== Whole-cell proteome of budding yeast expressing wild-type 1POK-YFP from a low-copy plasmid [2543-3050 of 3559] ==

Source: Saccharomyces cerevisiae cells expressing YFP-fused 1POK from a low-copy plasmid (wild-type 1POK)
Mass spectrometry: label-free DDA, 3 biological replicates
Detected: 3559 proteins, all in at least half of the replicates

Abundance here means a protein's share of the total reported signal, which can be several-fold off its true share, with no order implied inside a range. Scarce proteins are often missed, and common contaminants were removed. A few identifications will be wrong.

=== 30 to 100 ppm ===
Alcohol dehydrogenase 5 (ADH5); Altered inheritance of mitochondria protein 46, mitochondrial (AIM46); Protein AIM7 (AIM7); D-arabinose 1-dehydrogenase (ARA2); Arginyl-tRNA--protein transferase 1 (ATE1); Nuclear fusion protein BIK1 (BIK1); Condensin complex subunit 2 (BRN1); Inhibitory regulator protein BUD2/CLA2 (BUD2); Chitin synthase 1 (CHS1); Conserved oligomeric Golgi complex subunit 2 (COG2); Conserved oligomeric Golgi complex subunit 5 (COG5); CDC5 pindle pole body anchor protein 1 (CSA1); CUE domain-containing protein CUE4 (CUE4); Cytokinesis protein 3 (CYK3); ATP-dependent RNA helicase DBP7 (DBP7); Transcriptional regulatory protein DEP1 (DEP1); DNA damage response protein kinase DUN1 (DUN1); GTPase-activating protein GYP7 (GYP7); NAD-dependent protein deacetylase HST2 (HST2); High temperature lethal protein 1 (HTL1); Phosphatidylinositol 4,5-bisphosphate 5-phosphatase INP54 (INP54); Increased recombination centers protein 22 (IRC22); Membrane-anchored lipid-binding protein LAM6 (LAM6); Proline-rich protein LAS17 (LAS17).
Mitotic spindle checkpoint component MAD2 (MAD2); Repressor of RNA polymerase III transcription MAF1 (MAF1); GPI ethanolamine phosphate transferase 1 (MCD4); Ribosome-releasing factor 2, mitochondrial (MEF2); Large ribosomal subunit protein mL67 (MHR1); Aspartic proteinase MKC7 (MKC7); Large ribosomal subunit protein uL6m (MRPL6); Protein MSO1 (MSO1); Kinetochore-associated protein MTW1 (MTW1); Cytosolic Fe-S cluster assembly factor NAR1 (NAR1); Cytosolic Fe-S cluster assembly factor NBP35 (NBP35); Phospholipid-transporting ATPase NEO1 (NEO1); 60S ribosome subunit biogenesis protein NOP8 (NOP8); Mitochondrial 2-oxodicarboxylate carrier 1 (ODC1); Mitochondrial outer membrane protein OM14 (OM14); Syntaxin PEP12 (PEP12); Low-affinity phosphate transporter PHO90 (PHO90); ATP-dependent DNA helicase PIF1 (PIF1); Peptide-N(4)-(N-acetyl-beta-glucosaminyl)asparagine amidase (PNG1); ADP-ribose 1''-phosphate phosphatase (POA1); DNA polymerase delta small subunit (POL31); Pre-mRNA-splicing ATP-dependent RNA helicase PRP28 (PRP28); Serine/threonine-protein kinase PSK2 (PSK2); Probable phosphatase PSR2 (PSR2).
Regulator of the glycerol channel 1 (RGC1); Ribosome biogenesis protein RLP24 (RLP24); mRNA 3'-end-processing protein RNA15 (RNA15); DNA-directed RNA polymerase I subunit RPA14 (RPA14); Small ribosomal subunit protein uS10m (RSM10); Small ribosomal subunit protein bS18m (RSM18); COMPASS component SDC1 (SDC1); DASH complex subunit SPC19 (SPC19); Transcription elongation factor SPT4 (SPT4); Mediator of RNA polymerase II transcription subunit 18 (SRB5); Protein SUR7 (SUR7); Protein SVP26 (SVP26); NADPH-dependent diflavin oxidoreductase 1 (TAH18); General transcription and DNA repair factor IIH subunit TFB6 (TFB6); Sterol esterase TGL1 (TGL1); Mitochondrial import inner membrane translocase subunit TIM21 (TIM21); Mitochondrial import inner membrane translocase subunit TIM9 (TIM9); AN1-type zinc finger protein TMC1 (TMC1); Trafficking protein particle complex III-specific subunit 85 (TRS85); Vacuolar protein-sorting-associated protein 25 (VPS25); Vacuolar basic amino acid transporter VSB1 (VSB1); RNA-binding protein VTS1 (VTS1); YAP1-binding protein 1 (YBP1); Uncharacterized protein YCR102C (YCR102C).
Uncharacterized membrane protein YGL140C (YGL140C); Ubiquitin carboxyl-terminal hydrolase YUH1 (YUH1).

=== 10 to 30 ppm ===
ADP,ATP carrier protein 3 (AAC3); Apoptosis-inducing factor 1 (AIF1); Tubulin-specific chaperone B (ALF1); Arrestin-related trafficking adapter 3 (ALY2); Diadenosine 5',5'''-P1,P4-tetraphosphate phosphorylase 2 (APA2); AP-2 complex subunit mu (APM4); AP-1 complex subunit sigma-1 (APS1); Ornithine carbamoyltransferase (ARG3); Inositol polyphosphate multikinase (ARG82); Activator of stress genes 1 (ASG1); DASH complex subunit ASK1 (ASK1); Autophagy-related protein 21 (ATG21); Sterol 3-beta-glucosyltransferase (ATG26); Iron-sulfur clusters transporter ATM1, mitochondrial (ATM1); ATP synthase subunit epsilon, mitochondrial (ATP15); Protein BCH2 (BCH2); SRR1-like protein BER1 (BER1); Protein BIG1 (BIG1); Adenosylmethionine-8-amino-7-oxononanoate aminotransferase (BIO3); Dethiobiotin synthetase (BIO4); 25S rRNA (uridine(2843)-N(3))-methyltransferase (BMT6); BolA-like protein 1 (BOL1); BolA-like protein 2 (BOL2); Bile pigment transporter 1 (BPT1); COMPASS component BRE2 (BRE2); Pre-mRNA-splicing factor BRR1 (BRR1); F-actin capping regulator BSP1 (BSP1).
Geranylgeranyl pyrophosphate synthase BTS1 (BTS1); Pre-mRNA-splicing factor CWC26 (BUD13); Bud site selection protein 7 (BUD7); Ubiquitin ligase-binding protein BUL2 (BUL2); Dephospho-CoA kinase CAB5 (CAB5); 5-demethoxyubiquinone hydroxylase, mitochondrial (CAT5); Serine/threonine-protein kinase CBK1 (CBK1); Cytochrome B pre-mRNA-processing protein 2 (CBP2); Assembly factor CBP4 (CBP4); Anaphase-promoting complex subunit CDC16 (CDC16); 3-oxoacyl-[acyl-carrier-protein] synthase homolog (CEM1); Cytosolic Fe-S cluster assembly factor CFD1 (CFD1); Chitin synthase 2 (CHS2); Serine/threonine-protein kinase CLA4 (CLA4); COX assembly mitochondrial protein 2 (CMC2); DNA damage-binding protein CMR1 (CMR1); Chaotic nuclear migration protein 67 (CNM67); Cytochrome c oxidase assembly factor 6 (COA6); Ubiquinone biosynthesis O-methyltransferase, mitochondrial (COQ3); Ubiquinone biosynthesis protein COQ4, mitochondrial (COQ4); Cytochrome c oxidase assembly protein COX11, mitochondrial (COX11); Cytochrome c oxidase subunit 12, mitochondrial (COX12); Heme A synthase COX15 (COX15); Cytochrome c oxidase assembly protein COX20, mitochondrial (COX20); Peptidyl-prolyl cis-trans isomerase B (CPR2); Peptidyl-prolyl cis-trans isomerase CPR4 (CPR4); Peptidyl-prolyl cis-trans isomerase CYP8 (CPR8).
Homeostatic regulator of DAG (CRM2); Mediator of RNA polymerase II transcription subunit 9 (CSE2); Monopolin complex subunit CSM1 (CSM1); ATF/CREB activator 2 (CST6); Chromosome transmission fidelity protein 18 (CTF18); Chromosome transmission fidelity protein 8 (CTF8); CTD kinase subunit alpha (CTK1); Cold tolerance protein 1 (CTO1); Copper transport protein CTR1 (CTR1); Sporulation-specific chitinase 2 (CTS2); Cold sensitive U2 snRNA suppressor 1 (CUS1); Pre-mRNA-splicing factor CWC15 (CWC15); Pre-mRNA-splicing factor CWC21 (CWC21); Pre-mRNA-splicing factor CWC25 (CWC25); Cytochrome c isoform 1 (CYC1); Holocytochrome-c synthase (CYC3); DASH complex subunit DAD2 (DAD2); DASH complex subunit DAM1 (DAM1); Putative uridine kinase DAS2 (DAS2); Oligo(A)/oligo(T)-binding protein (DAT1); Serine/threonine-protein kinase DBF20 (DBF20); ATP-dependent RNA helicase DBP1 (DBP1); DOCK-like protein 1 (DCK1); Phosphatase DCR2 (DCR2); Mannan endo-1,6-alpha-mannosidase DCW1 (DCW1); DER1-like family member protein 1 (DFM1); Probable ATP-dependent RNA helicase DHR2 (DHR2).
E3 ubiquitin-protein ligase DMA1 (DMA1); E3 ubiquitin-protein ligase DMA2 (DMA2); Protein DML1 (DML1); DNA polymerase epsilon subunit C (DPB3); 2-(3-amino-3-carboxypropyl)histidine synthase subunit 1 (DPH1); DUB-associated factor 1 (DUF1); Probable glutamine amidotransferase DUG3 (DUG3); tRNA-dihydrouridine(20a/20b) synthase [NAD(P)+] (DUS4); Heat shock protein SSC3, mitochondrial (ECM10); Pre-mRNA-splicing factor SLT11 (ECM2); Protein ECM21 (ECM21); Protein-lysine N-methyltransferase EFM2 (EFM2); Ergosteryl-beta-glucosidase (EGH1); Elongin-C (ELC1); Endoplasmic reticulum membrane protein complex subunit 10 (EMC10); Protein EMP46 (EMP46); Enhancer of polycomb-like protein 1 (EPL1); Ergosterol biosynthetic protein 28 (ERG28); Protein ERP4 (ERP4); Protein FDO1 (FDO1); Pre-rRNA-processing protein FHL1 (FHL1); Protein FMP16, mitochondrial (FMP16); Protein FMP32, mitochondrial (FMP32); Polyamine oxidase FMS1 (FMS1); Flippase kinase 1 (FPK1); Ferric/cupric reductase transmembrane component 1 (FRE1); Plasma membrane iron permease (FTR1).
Small ribosomal subunit protein mS41 (FYV4); Protein FYV6 (FYV6); Mitofusin FZO1 (FZO1); Histone acetyltransferase GCN5 (GCN5); Anion/proton exchange transporter GEF1 (GEF1); Phosphatidylglycerophosphatase GEP4, mitochondrial (GEP4); Genetic interactor of prohibitin 7, mitochondrial (GEP7); mRNA transport factor GFD1 (GFD1); Transcriptional activator/repressor GIS1 (GIS1); Protein GIS4 (GIS4); GPI-anchor transamidase (GPI8); GPN-loop GTPase 3 (GPN3); Glycerol-3-phosphate O-acyltransferase 2 (GPT2); Monothiol glutaredoxin-6 (GRX6); Glutaredoxin-8 (GRX8); Glutamyl-tRNA(Gln) amidotransferase subunit F, mitochondrial (GTF1); GTP-binding protein GTR1 (GTR1); Glutathione transferase 3 (GTT3); GTPase-activating protein GYP1 (GYP1); HDA1 complex subunit 3 (HDA3); Elongation factor 3B (HEF3); Glutamyl-tRNA(Gln) amidotransferase subunit A, mitochondrial (HER2); Protein HIR2 (HIR2); Bis(5'-adenosyl)-triphosphatase (HNT2); Histone deacetylase HOS3 (HOS3); Protein HOS4 (HOS4); Histone promoter control protein 2 (HPC2).
RING-box protein HRT1 (HRT1); Protein HSH49 (HSH49); Cell wall mannoprotein HSP150 (HSP150); Ubiquitin-like modifier HUB1 (HUB1); Protein IBD2 (IBD2); Ino eighty subunit 2 (IES2); Chromatin-remodeling complex subunit IES6 (IES6); Sugar utilization regulatory protein IMP2 (IMP2'); Inositol monophosphatase 2 (INM2); Polyphosphatidylinositol phosphatase INP52 (INP52); Proteasome chaperone 3 (IRC25); Uncharacterized ATP-dependent helicase IRC5 (IRC5); J-type co-chaperone JAC1, mitochondrial (JAC1); Inositol phosphorylceramide synthase regulatory subunit KEI1 (KEI1); Serine/threonine-protein kinase KIN2 (KIN2); Serine/threonine-protein kinase KIN28 (KIN28); Protein Kish (KSH1); Mitogen-activated protein kinase KSS1 (KSS1); Biogenesis of lysosome-related organelles complex 1 subunit KXD1 (KXD1); Clathrin adapter accessory protein LAA2 (LAA2); Membrane-anchored lipid-binding protein LAM5 (LAM5); Long chronological lifespan protein 2 (LCL2); Transcriptional regulatory protein LGE1 (LGE1); Ceramide synthase subunit LIP1 (LIP1); Endoplasmic reticulum junction formation protein lunapark (LNP1); NAD(P)H-dependent FMN reductase LOT6 (LOT6); Target of rapamycin complex subunit LST8 (LST8).
Protein LTO1 (LTO1); Protein LUC7 (LUC7); DNA-3-methyladenine glycosylase (MAG1); Protein MAK11 (MAK11); Inner membrane mitoribosome receptor MBA1, mitochondrial (MBA1); Transcription factor MBP1 (MBP1); Sister chromatid cohesion protein 1 (MCD1); Methylthioribulose-1-phosphate dehydratase (MDE1); ATP-dependent permease MDL1, mitochondrial (MDL1); ATP-dependent permease MDL2, mitochondrial (MDL2); Mediator of RNA polymerase II transcription subunit 2 (MED2); Mediator of RNA polymerase II transcription subunit 6 (MED6); Mediator of RNA polymerase II transcription subunit 7 (MED7); Protein MEH1 (MEH1); Adenylyl-sulfate kinase (MET14); Mitochondrial F-box protein MFB1 (MFB1); Inner kinetochore subunit MHF2 (MHF2); Homocysteine S-methyltransferase 1 (MHT1); MICOS complex subunit MIC12 (MIC12); Regulatory protein MIG1 (MIG1); Transcriptional regulator MIT1 (MIT1); MAP kinase kinase MKK1/SSP32 (MKK1); Negative regulator of RAS-cAMP pathway (MKS1); Alpha-1,3-mannosyltransferase MNT3 (MNT3); Suppressor protein MPT5 (MPT5); rRNA methyltransferase 1, mitochondrial (MRM1); Small ribosomal subunit protein bS6m (MRP17).
Large ribosomal subunit protein uL23m (MRP20); Large ribosomal subunit protein uL15m (MRPL10); Large ribosomal subunit protein mL41 (MRPL27); Large ribosomal subunit protein mL60 (MRPL31); Large ribosomal subunit protein uL30m (MRPL33); Large ribosomal subunit protein bL31m (MRPL36); Large ribosomal subunit protein mL53 (MRPL44); Large ribosomal subunit protein uL3m (MRPL9); Small ribosomal subunit protein uS12m (MRPS12); Small ribosomal subunit protein bS16m (MRPS16); Mitochondrial RNA-splicing protein MRS1 (MRS1); Morphogenesis-related protein MSB1 (MSB1); DNA mismatch repair protein MSH3 (MSH3); Histone-binding protein MSI1 (MSI1); Lysine--tRNA ligase, mitochondrial (MSK1); Threonine--tRNA ligase, mitochondrial (MST1); Mitochondrial transcription factor 1 (MTF1); Splicing factor MUD2 (MUD2); Mitochondrial zinc maintenance protein 1, mitochondrial (MZM1); H/ACA ribonucleoprotein complex non-core subunit NAF1 (NAF1); Carbonic anhydrase (NCE103); Nucleoporin NDC1 (NDC1); Protein NIP100 (NIP100); Inner kinetochore subunit NKP1 (NKP1); Kinetochore-associated protein NNF1 (NNF1); Nucleolar protein 19 (NOP19); Phosphatidylglycerol/phosphatidylinositol transfer protein (NPC2).
Non-structural maintenance of chromosome element 3 (NSE3); Protein NSG1 (NSG1); Stress response protein NST1 (NST1); Pre-mRNA-splicing factor NTC20 (NTC20); Nucleoporin NUP42 (NUP42); Nucleus-vacuole junction protein 1 (NVJ1); Tyrosine-protein phosphatase-like protein OCA2 (OCA2); Protein OCA4 (OCA4); Mitochondrial metalloendopeptidase OMA1 (OMA1); Origin recognition complex subunit 3 (ORC3); Protein ORM2 (ORM2); Dolichyl-diphosphooligosaccharide--protein glycosyltransferase subunit OST6 (OST6); Protease A inhibitor 3 (PAI3); Poly(A) RNA polymerase protein 2 (PAP2); PAB1-binding protein 2 (PBP2); Protein PCF11 (PCF11); Choline-phosphate cytidylyltransferase (PCT1); Pyruvate decarboxylase isozyme 3 (PDC6); 3',5'-cyclic-nucleotide phosphodiesterase 2 (PDE2); NuA3 HAT complex component PDP3 (PDP3); ATP-dependent permease PDR15 (PDR15); Peflin (PEF1); Carboxypeptidase Y-deficient protein 8 (PEP8); Protein PET54 (PET54); Peroxisomal membrane protein PEX13 (PEX13); Peroxisomal membrane protein PEX30 (PEX30); Peroxisomal ATPase PEX6 (PEX6).
Transcriptional regulatory protein PHO23 (PHO23); Constitutive acid phosphatase (PHO3); Deoxyribodipyrimidine photo-lyase, mitochondrial (PHR1); Cell wall mannoprotein PIR1 (PIR1); CDP-diacylglycerol--inositol 3-phosphatidyltransferase (PIS1); V-type ATPase assembly factor PKR1 (PKR1); Proteasome chaperone 4 (POC4); Ribonuclease P/MRP protein subunit POP5 (POP5); Ribonucleases P/MRP protein subunit POP6 (POP6); Leucine carboxyl methyltransferase 1 (PPM1); Zinc-dependent endopolyphosphatase (PPN2); Serine/threonine-protein phosphatase PP-Z1 (PPZ1); Actin-regulating kinase PRK1 (PRK1); Pre-mRNA-splicing factor PRP11 (PRP11); Pre-mRNA-splicing factor 18 (PRP18); Pre-mRNA-processing factor 31 (PRP31); Pre-mRNA-processing factor 39 (PRP39); U4/U6 small nuclear ribonucleoprotein PRP4 (PRP4); Cell wall protein PRY3 (PRY3); DNA replication complex GINS protein PSF1 (PSF1); Phosphatase PSR1 (PSR1); Cell wall mannoprotein PST1 (PST1); mRNA-binding protein PUF2 (PUF2); Peroxisomal protein 2 (PXP2); DNA repair protein RAD33 (RAD33); Regulator of V-ATPase in vacuolar membrane protein 1 (RAV1); RNA-binding suppressor of PAS kinase protein 1 (RBS1).
Transcriptional regulatory protein RCO1 (RCO1); Guanine nucleotide exchange factor subunit RGP1 (RGP1); Mediator of RNA polymerase II transcription subunit 14 (RGR1); Bifunctional protein RIB2 (RIB2); Guanine nucleotide exchange factor subunit RIC1 (RIC1); Telomere length regulator protein RIF1 (RIF1); Serine/threonine-protein kinase RIM15 (RIM15); Ribosomal lysine N-methyltransferase 2 (RKM2); Ribosomal lysine N-methyltransferase 3 (RKM3); Ribonuclease H2 subunit A (RNH201); Ribonuclease H2 subunit B (RNH202); Mediator of RNA polymerase II transcription subunit 19 (ROX3); Non-SCF-type F-box protein ROY1 (ROY1); DNA-directed RNA polymerases I, II, and III subunit RPABC4 (RPC10); Ubiquitin-ribosomal protein eL40A fusion protein (RPL40A); Large ribosomal subunit protein uL6A (RPL9A); 26S proteasome regulatory subunit RPN14 (RPN14); RQC trigger complex subunit RQT4 (RQT4); Serine/threonine-protein phosphatase 2A activator 1 (RRD1); rRNA biogenesis protein RRP36 (RRP36); Chromatin structure-remodeling complex subunit RSC1 (RSC1); Pre-mRNA-splicing factor RSE1 (RSE1); Retrograde regulation protein 3 (RTG3); RNA polymerase II subunit B1 CTD phosphatase RTR1 (RTR1); NEDD8-like protein RUB1 (RUB1); Transcriptional regulatory protein RXT3 (RXT3); Alpha-agglutinin (SAG1).
Sorting assembly machinery 35 kDa subunit (SAM35); Protein SAN1 (SAN1); Glycerol-3-phosphate O-acyltransferase 1 (SCT1); Succinate dehydrogenase assembly factor 3, mitochondrial (SDH7); Guanine nucleotide-exchange factor SEC12 (SEC12); Putative guanine nucleotide-exchange factor SED4 (SED4); SET domain-containing protein 3 (SET3); Histone-lysine N-methyltransferase SET5 (SET5); SWI5-dependent HO expression protein 4 (SHE4); SNF1 protein kinase subunit beta-1 (SIP1); Membrane-anchored lipid-binding protein SIP3 (SIP3); Superkiller protein 7 (SKI7); DNA replication complex GINS protein SLD5 (SLD5); Pre-mRNA-splicing factor SLU7 (SLU7); Structural maintenance of chromosomes protein 2 (SMC2); Structural maintenance of chromosomes protein 6 (SMC6); Transcription regulatory protein SNF12 (SNF12); SWI/SNF chromatin-remodeling complex subunit SNF5 (SNF5); 23 kDa U4/U6.U5 small nuclear ribonucleoprotein component (SNU23); U1 small nuclear ribonucleoprotein component SNU71 (SNU71); Pyridoxal 5'-phosphate synthase subunit SNZ1 (SNZ1); Leucine-rich repeat-containing protein SOG2 (SOG2); Protein SOK1 (SOK1); Protein SOK2 (SOK2); Signal peptidase complex subunit 1 (SPC1); Kinetochore protein SPC24 (SPC24); Kinetochore protein SPC25 (SPC25).
Spindle pole body component SPC97 (SPC97); Putative cyclin-dependent kinase inhibitor SPL2 (SPL2); Sporulation-specific protein 12 (SPO12); Protein SPP41 (SPP41); Protein SPT2 (SPT2); SAGA complex subunit SPT3 (SPT3); General transcription and DNA repair factor IIH helicase/translocase subunit XPB/SSL2 (SSL2); RNA polymerase II subunit A C-terminal domain phosphatase SSU72 (SSU72); Serine/threonine-protein kinase STE11 (STE11); Pheromone a factor receptor (STE3); Protein STE50 (STE50); Sphingolipid C4-hydroxylase SUR2 (SUR2); SWR1-complex protein 4 (SWC4); SWR1-complex protein 5 (SWC5); Pre-mRNA-splicing factor SYF2 (SYF2); Protein SYG1 (SYG1); Syntaxin-8 (SYN8); Transcription initiation factor TFIID subunit 3 (TAF3); Transcription initiation factor TFIID subunit 8 (TAF8); TPR repeat-containing protein associated with Hsp90 (TAH1); Type 2A phosphatase-associated protein 42 (TAP42); TRAPP-associated protein TCA17 (TCA17); Topoisomerase I damage affected protein 2 (TDA2); Protein TED1 (TED1); Peroxisomal acyl-coenzyme A thioester hydrolase 1 (TES1); Triacylglycerol lipase 3 (TGL3); Triacylglycerol lipase 4 (TGL4).
tRNA(His) guanylyltransferase (THG1); Type 2A phosphatase activator TIP41 (TIP41); t-SNARE affecting a late Golgi compartment protein 1 (TLG1); Transcriptional regulatory protein TOD6 (TOD6); cAMP-dependent protein kinase type 3 (TPK3); Polyamine transporter 3 (TPO3); tRNA 2'-phosphotransferase (TPT1); Protein TRI1 (TRI1); tRNA:m(4)X modification enzyme TRM13 (TRM13); Trafficking protein particle complex II-specific subunit 130 (TRS130); Thioredoxin-3, mitochondrial (TRX3); Very-long-chain enoyl-CoA reductase (TSC13); Serine palmitoyltransferase-regulating protein TSC3 (TSC3); Golgi apparatus membrane protein TVP23 (TVP23); Mitochondrial fusion and transport protein UGO1 (UGO1); Uracil-DNA glycosylase (UNG1); Uridine kinase (URK1); U1 SNP1-associating protein 1 (USA1); U6 snRNA phosphodiesterase 1 (USB1); Protein transport protein USE1 (USE1); U3 small nucleolar RNA-associated protein 18 (UTP18); Syntaxin VAM3 (VAM3); Vacuolar morphogenesis protein 7 (VAM7); Vacuolar import and degradation protein 22 (VID22); ABC transporter ATP-binding protein/permease VMR1 (VMR1); tRNA endonuclease VMS1 (VMS1); Serine/threonine-protein kinase VPS15 (VPS15).
Vacuolar protein sorting-associated protein 3 (VPS3); Vacuolar protein sorting-associated protein 30 (VPS30); Vacuolar protein sorting-associated protein 33 (VPS33); Vacuolar protein-sorting-associated protein 36 (VPS36); Vacuolar protein sorting-associated protein 41 (VPS41); Vacuolar protein sorting-associated protein 51 (VPS51); Protein YAE1 (YAE1); Protein AF-9 homolog (YAF9); Clathrin coat assembly protein AP180B (YAP1802); AP-1-like transcription factor YAP3 (YAP3); YAP1-binding protein 2 (YBP2); Probable thioesterase YBR096W (YBR096W); Uncharacterized transporter YBR287W (YBR287W); UPF0357 protein YCL012C (YCL012C); UPF0743 protein YCR087C-A (YCR087C-A); SERF-like protein YDL085C-A (YDL085C-A); D-ribulokinase YDR109C (YDR109C); Uncharacterized protein YDR239C (YDR239C); Uncharacterized protein YDR476C (YDR476C); Uncharacterized protein YDR514C (YDR514C); Sterol esterase 1 (YEH1); Uncharacterized protein YEL043W (YEL043W); Uncharacterized protein YER079W (YER079W); ATP-dependent kinase YFH7 (YFH7); Uncharacterized protein YGL108C (YGL108C); Probable transcriptional regulatory protein HAH1 (YGR021W); Uncharacterized protein YGR126W (YGR126W).
Uncharacterized protein YGR127W (YGR127W); Uncharacterized protein YGR237C (YGR237C); Putative methyltransferase YGR283C (YGR283C); Uncharacterized protein YHR097C (YHR097C); MIP18 family protein YHR122W (YHR122W); Protein transport protein YIF1 (YIF1); Protein YIP5 (YIP5); Uncharacterized protein YJL016W (YJL016W); Uncharacterized protein YJL049W (YJL049W); Uncharacterized protein YJR011C (YJR011C); TMEM14 protein homolog YJR085C (YJR085C); Uncharacterized protein YKL023W (YKL023W); Uncharacterized protein YKR015C (YKR015C); Putative glutamine amidotransferase YLR126C (YLR126C); Uncharacterized protein YLR363W-A (YLR363W-A); Uncharacterized protein YLR407W (YLR407W); Carrier protein YMC2, mitochondrial (YMC2); Probable ADP-ribose 1''-phosphate phosphatase YML087W (YMR087W); Uncharacterized protein YNL011C (YNL011C); Uncharacterized protein YNL165W (YNL165W); Uncharacterized protein YOR020W-A (YOR020W-A); Uncharacterized protein YOR289W (YOR289W); Type 1 phosphatases regulator YPI1 (YPI1); Dilute domain-containing protein YPR089W (YPR089W); RDS3 complex subunit 10 (YSF3); Protein ZDS1 (ZDS1); Protein ZDS2 (ZDS2).
Vacuolar zinc transporter ZRC1 (ZRC1); Zinc-regulated transporter 3 (ZRT3).